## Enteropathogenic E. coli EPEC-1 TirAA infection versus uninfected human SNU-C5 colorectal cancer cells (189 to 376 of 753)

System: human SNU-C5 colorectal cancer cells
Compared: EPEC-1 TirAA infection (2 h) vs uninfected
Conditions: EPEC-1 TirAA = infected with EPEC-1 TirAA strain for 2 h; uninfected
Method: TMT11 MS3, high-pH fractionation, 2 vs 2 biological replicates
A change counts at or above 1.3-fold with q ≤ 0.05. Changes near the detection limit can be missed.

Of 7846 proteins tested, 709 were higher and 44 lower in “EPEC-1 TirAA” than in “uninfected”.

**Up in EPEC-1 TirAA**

| gene | protein name | matched species | fold change |
| --- | --- | --- | --- |
| leuS | Leucine--tRNA ligase | Escherichia coli | 66x |
| ileS | Isoleucine--tRNA ligase | Escherichia coli | 66x |
| aroA | 3-phosphoshikimate 1-carboxyvinyltransferase | Escherichia coli | 66x |
| der | GTPase Der | Escherichia coli | 66x |
| rpsT | Small ribosomal subunit protein bS20 | Escherichia coli | 66x |
| dnaK | Chaperone protein DnaK | Escherichia coli | 65x |
| pyrB | Aspartate carbamoyltransferase catalytic subunit | Escherichia coli | 65x |
| rpoB | DNA-directed RNA polymerase subunit beta | Escherichia coli | 65x |
| rpsQ | Small ribosomal subunit protein uS17 | Escherichia coli | 65x |
| tcyJ | L-cystine-binding protein TcyJ | Escherichia coli | 65x |
| znuA | High-affinity zinc uptake system protein ZnuA | Escherichia coli | 64x |
| crr | PTS system glucose-specific EIIA component | Escherichia coli | 64x |
| fruK | 1-phosphofructokinase | Escherichia coli | 64x |
| pta | Phosphate acetyltransferase | Escherichia coli | 64x |
| pgk | Phosphoglycerate kinase | Escherichia coli | 64x |
| pgm | Phosphoglucomutase | Escherichia coli | 63x |
| eno | Enolase | Escherichia coli | 63x |
| ppa | Inorganic pyrophosphatase | Escherichia coli | 63x |
| groEL | Chaperonin GroEL | Escherichia coli | 63x |
| lpp | Major outer membrane lipoprotein Lpp | Escherichia coli | 62x |
| rplO | Large ribosomal subunit protein uL15 | Escherichia coli | 62x |
| entA | 2,3-dihydro-2,3-dihydroxybenzoate dehydrogenase | Escherichia coli | 62x |
| cpxR | Transcriptional regulatory protein CpxR | Escherichia coli | 62x |
| rplN | Large ribosomal subunit protein uL14 | Escherichia coli | 62x |
| ucpA | Oxidoreductase UcpA | Escherichia coli | 61x |
| mprA | Transcriptional repressor MprA | Escherichia coli | 61x |
| pnp | Polyribonucleotide nucleotidyltransferase | Escherichia coli | 61x |
| slyD | FKBP-type peptidyl-prolyl cis-trans isomerase SlyD | Escherichia coli | 61x |
| icd | Isocitrate dehydrogenase [NADP] | Escherichia coli | 60x |
| etk | Tyrosine-protein kinase etk | Escherichia coli | 60x |
| nusA | Transcription termination/antitermination protein NusA | Escherichia coli | 60x |
| rplI | Large ribosomal subunit protein bL9 | Escherichia coli | 60x |
| hpt | Hypoxanthine phosphoribosyltransferase | Escherichia coli | 60x |
| ompT | Protease 7 | Escherichia coli | 60x |
| rpmC | Large ribosomal subunit protein uL29 | Escherichia coli | 59x |
| aroC | Chorismate synthase | Escherichia coli | 58x |
| tsf | Elongation factor Ts | Escherichia coli | 58x |
| sucB | Dihydrolipoyllysine-residue succinyltransferase component of 2-oxoglutarate dehydrogenase complex | Escherichia coli | 58x |
| proP | Proline/betaine transporter | Escherichia coli | 58x |
| pyrF | Orotidine 5'-phosphate decarboxylase | Escherichia coli | 58x |
| ackA | Acetate kinase | Escherichia coli | 57x |
| ahpF | Alkyl hydroperoxide reductase subunit F | Escherichia coli | 57x |
| serA | D-3-phosphoglycerate dehydrogenase | Escherichia coli | 57x |
| mdh | Malate dehydrogenase | Escherichia coli | 57x |
| udp | Uridine phosphorylase | Escherichia coli | 57x |
| rpsU | Small ribosomal subunit protein bS21 | Escherichia coli | 57x |
| yhgF | Protein YhgF | Escherichia coli | 56x |
| fepB | Ferric enterobactin-binding periplasmic protein FepB | Escherichia coli | 56x |
| pflB | Formate acetyltransferase 1 | Escherichia coli | 56x |
| atpD | ATP synthase subunit beta | Escherichia coli | 56x |
| rpsI | Small ribosomal subunit protein uS9 | Escherichia coli | 56x |
| yfcZ | UPF0381 protein YfcZ | Escherichia coli | 56x |
| nusG | Transcription termination/antitermination protein NusG | Escherichia coli | 56x |
| rpoA | DNA-directed RNA polymerase subunit alpha | Escherichia coli | 55x |
| fbaA | Fructose-bisphosphate aldolase class 2 | Escherichia coli | 55x |
| rpmE | Large ribosomal subunit protein bL31 | Escherichia coli | 55x |
| rpsE | Small ribosomal subunit protein uS5 | Escherichia coli | 55x |
| entE | Enterobactin synthase component E | Escherichia coli | 55x |
| rplC | Large ribosomal subunit protein uL3 | Escherichia coli | 55x |
| fnr | Fumarate and nitrate reduction regulatory protein | Escherichia coli | 55x |
| atpF | ATP synthase subunit b | Escherichia coli | 55x |
| rpsC | Small ribosomal subunit protein uS3 | Escherichia coli | 54x |
| rpmB | Large ribosomal subunit protein bL28 | Escherichia coli | 54x |
| iscU | Iron-sulfur cluster assembly scaffold protein IscU | Escherichia coli | 54x |
| prlC | Oligopeptidase A | Escherichia coli | 54x |
| rplM | Large ribosomal subunit protein uL13 | Escherichia coli | 54x |
| clpP | ATP-dependent Clp protease proteolytic subunit | Escherichia coli | 54x |
| ssb | Single-stranded DNA-binding protein | Escherichia coli | 54x |
| glyA | Serine hydroxymethyltransferase | Escherichia coli | 54x |
| panC | Pantothenate synthetase | Escherichia coli | 54x |
| maoP | Macrodomain Ori protein | Escherichia coli | 53x |
| hmp | Flavohemoprotein | Escherichia coli | 53x |
| mgtA | Magnesium-transporting ATPase, P-type 1 | Escherichia coli | 53x |
| yfeX | Dye-decolorizing peroxidase YfeX | Escherichia coli | 53x |
| minD | Septum site-determining protein MinD | Escherichia coli | 53x |
| tig | Trigger factor | Escherichia coli | 53x |
| ispD | 2-C-methyl-D-erythritol 4-phosphate cytidylyltransferase | Escherichia coli | 53x |
| rplP | Large ribosomal subunit protein uL16 | Escherichia coli | 52x |
| yeiP | Elongation factor P-like protein | Escherichia coli | 52x |
| rpsK | Small ribosomal subunit protein uS11 | Escherichia coli | 52x |
| deoB | Phosphopentomutase | Escherichia coli | 52x |
| sdhB | Succinate dehydrogenase iron-sulfur subunit | Escherichia coli | 52x |
| rplF | Large ribosomal subunit protein uL6 | Escherichia coli | 52x |
| fur | Ferric uptake regulation protein | Escherichia coli | 51x |
| tyrS | Tyrosine--tRNA ligase | Escherichia coli | 51x |
| CXCL3 | C-X-C motif chemokine 3 | Homo sapiens | 51x |
| ybiS | Probable L,D-transpeptidase YbiS | Escherichia coli | 51x |
| ydfZ | Putative selenoprotein YdfZ | Escherichia coli | 51x |
| purF | Amidophosphoribosyltransferase | Escherichia coli | 51x |
| rraA | Regulator of ribonuclease activity A | Escherichia coli | 51x |
| ansB | L-asparaginase 2 | Escherichia coli | 50x |
| rpsB | Small ribosomal subunit protein uS2 | Escherichia coli | 50x |
| fcl | GDP-L-fucose synthase | Escherichia coli | 50x |
| slyA | Transcriptional regulator SlyA | Escherichia coli | 50x |
| lysS | Lysine--tRNA ligase | Escherichia coli | 50x |
| kdsA | 2-dehydro-3-deoxyphosphooctonate aldolase | Escherichia coli | 50x |
| yncE | Uncharacterized protein YncE | Escherichia coli | 49x |
| pyrD | Dihydroorotate dehydrogenase (quinone) | Escherichia coli | 49x |
| elbB | Glyoxalase ElbB | Escherichia coli | 49x |
| aroG | Phospho-2-dehydro-3-deoxyheptonate aldolase, Phe-sensitive | Escherichia coli | 49x |
| degQ | Periplasmic pH-dependent serine endoprotease DegQ | Escherichia coli | 49x |
| nuoE | NADH-quinone oxidoreductase subunit E | Escherichia coli | 49x |
| speA | Biosynthetic arginine decarboxylase | Escherichia coli | 49x |
| prmA | Ribosomal protein L11 methyltransferase | Escherichia coli | 48x |
| glpD | Aerobic glycerol-3-phosphate dehydrogenase | Escherichia coli | 48x |
| htpG | Chaperone protein HtpG | Escherichia coli | 48x |
| ycaR | UPF0434 protein YcaR | Escherichia coli | 48x |
| fkpA | FKBP-type peptidyl-prolyl cis-trans isomerase FkpA | Escherichia coli | 48x |
| hldD | ADP-L-glycero-D-manno-heptose-6-epimerase | Escherichia coli | 47x |
| yciI | Protein YciI | Escherichia coli | 47x |
| ribC | Riboflavin synthase | Escherichia coli | 47x |
| gadB | Glutamate decarboxylase beta | Escherichia coli | 47x |
| grpE | Protein GrpE | Escherichia coli | 47x |
| proS | Proline--tRNA ligase | Escherichia coli | 47x |
| clpA | ATP-dependent Clp protease ATP-binding subunit ClpA | Escherichia coli | 47x |
| mlaC | Intermembrane phospholipid transport system binding protein MlaC | Escherichia coli | 47x |
| lolB | Outer-membrane lipoprotein LolB | Escherichia coli | 47x |
| secB | Protein-export protein SecB | Escherichia coli | 47x |
| speB | Agmatinase | Escherichia coli | 47x |
| fabA | 3-hydroxydecanoyl-[acyl-carrier-protein] dehydratase | Escherichia coli | 47x |
| gcvP | Glycine dehydrogenase (decarboxylating) | Escherichia coli | 46x |
| aceE | Pyruvate dehydrogenase E1 component | Escherichia coli | 46x |
| nrdD | Anaerobic ribonucleoside-triphosphate reductase | Escherichia coli | 46x |
| degP | Periplasmic serine endoprotease DegP | Escherichia coli | 46x |
| prs | Ribose-phosphate pyrophosphokinase | Escherichia coli | 46x |
| modA | Molybdate-binding protein ModA | Escherichia coli | 46x |
| ppiA | Peptidyl-prolyl cis-trans isomerase A | Escherichia coli | 46x |
| gmd | GDP-mannose 4,6-dehydratase | Escherichia coli | 46x |
| hslV | ATP-dependent protease subunit HslV | Escherichia coli | 46x |
| dapD | 2,3,4,5-tetrahydropyridine-2,6-dicarboxylate N-succinyltransferase | Escherichia coli | 45x |
| alaA | Glutamate-pyruvate aminotransferase AlaA | Escherichia coli | 45x |
| pepN | Aminopeptidase N | Escherichia coli | 45x |
| ftsZ | Cell division protein FtsZ | Escherichia coli | 45x |
| rplX | Large ribosomal subunit protein uL24 | Escherichia coli | 45x |
| ydfG | NADP-dependent 3-hydroxy acid dehydrogenase YdfG | Escherichia coli | 45x |
| rpsP | Small ribosomal subunit protein bS16 | Escherichia coli | 44x |
| tpiA | Triosephosphate isomerase | Escherichia coli | 44x |
| yebC | Probable transcriptional regulatory protein YebC | Escherichia coli | 44x |
| yihI | Der GTPase-activating protein YihI | Escherichia coli | 44x |
| narG | Respiratory nitrate reductase 1 alpha chain | Escherichia coli | 44x |
| tolC | Outer membrane protein TolC | Escherichia coli | 44x |
| nlpD | Murein hydrolase activator NlpD | Escherichia coli | 44x |
| coaBC | Coenzyme A biosynthesis bifunctional protein CoaBC | Escherichia coli | 44x |
| dcrB | Inner membrane lipoprotein DcrB | Escherichia coli | 44x |
| ribD | Riboflavin biosynthesis protein RibD | Escherichia coli | 44x |
| acpP | Acyl carrier protein | Escherichia coli | 44x |
| ybhC | Putative acyl-CoA thioester hydrolase YbhC | Escherichia coli | 44x |
| hslU | ATP-dependent protease ATPase subunit HslU | Escherichia coli | 43x |
| gyrB | DNA gyrase subunit B | Escherichia coli | 43x |
| rpoC | DNA-directed RNA polymerase subunit beta' | Escherichia coli | 43x |
| uspA | Universal stress protein A | Escherichia coli | 43x |
| ihfB | Integration host factor subunit beta | Escherichia coli | 43x |
| nusB | Transcription antitermination protein NusB | Escherichia coli | 42x |
| purH | Bifunctional purine biosynthesis protein PurH | Escherichia coli | 42x |
| purD | Phosphoribosylamine--glycine ligase | Escherichia coli | 42x |
| uspF | Universal stress protein F | Escherichia coli | 42x |
| rplA | Large ribosomal subunit protein uL1 | Escherichia coli | 42x |
| ftsH | ATP-dependent zinc metalloprotease FtsH | Escherichia coli | 42x |
| rpsD | Small ribosomal subunit protein uS4 | Escherichia coli | 42x |
| ppiB | Peptidyl-prolyl cis-trans isomerase B | Escherichia coli | 42x |
| prfB | Peptide chain release factor RF2 | Escherichia coli | 41x |
| guaA | GMP synthase [glutamine-hydrolyzing] | Escherichia coli | 41x |
| prfC | Peptide chain release factor RF3 | Escherichia coli | 41x |
| sspA | Stringent starvation protein A | Escherichia coli | 41x |
| rne | Ribonuclease E | Escherichia coli | 41x |
| fepA | Ferrienterobactin receptor | Escherichia coli | 41x |
| mrcB | Penicillin-binding protein 1B | Escherichia coli | 41x |
| glgP | Glycogen phosphorylase | Escherichia coli | 41x |
| glmM | Phosphoglucosamine mutase | Escherichia coli | 41x |
| infB | Translation initiation factor IF-2 | Escherichia coli | 41x |
| entC | Isochorismate synthase EntC | Escherichia coli | 41x |
| trpB | Tryptophan synthase beta chain | Escherichia coli | 40x |
| ybeD | UPF0250 protein YbeD | Escherichia coli | 40x |
| rbfA | 30S ribosome-binding factor | Escherichia coli | 40x |
| xthA | Exodeoxyribonuclease III | Escherichia coli | 40x |
| secA | Protein translocase subunit SecA | Escherichia coli | 40x |
| sad | Succinate semialdehyde dehydrogenase [NAD(P)+] Sad | Escherichia coli | 40x |
| bamA | Outer membrane protein assembly factor BamA | Escherichia coli | 40x |
| tgt | Queuine tRNA-ribosyltransferase | Escherichia coli | 40x |
| carB | Carbamoyl phosphate synthase large chain | Escherichia coli | 39x |
| ffh | Signal recognition particle protein | Escherichia coli | 39x |
| fruB | Multiphosphoryl transfer protein | Escherichia coli | 39x |
| manX | PTS system mannose-specific EIIAB component | Escherichia coli | 39x |
| cysK | Cysteine synthase A | Escherichia coli | 39x |
| glpA | Anaerobic glycerol-3-phosphate dehydrogenase subunit A | Escherichia coli | 39x |
| fabG | 3-oxoacyl-[acyl-carrier-protein] reductase FabG | Escherichia coli | 39x |
| nfuA | Fe/S biogenesis protein NfuA | Escherichia coli | 39x |
| purE | N5-carboxyaminoimidazole ribonucleotide mutase | Escherichia coli | 38x |